**JAL17 – Jacalin-related lectin 17, Arabidopsis thaliana**

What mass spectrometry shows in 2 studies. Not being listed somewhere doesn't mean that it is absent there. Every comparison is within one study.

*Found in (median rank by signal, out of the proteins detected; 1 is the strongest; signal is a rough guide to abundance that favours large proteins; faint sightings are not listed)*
  cultured cells [no. 1900 of 3500 (1 study)]

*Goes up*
  var1-1 mutant vs wild type, under cold stress at 12 °C — whole Arabidopsis thaliana plants — quantified only in var1 cold (n=3)

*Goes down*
  phosphate vs phosphate-starved — Arabidopsis thaliana suspension cell cultures — 1.7-fold (n=4)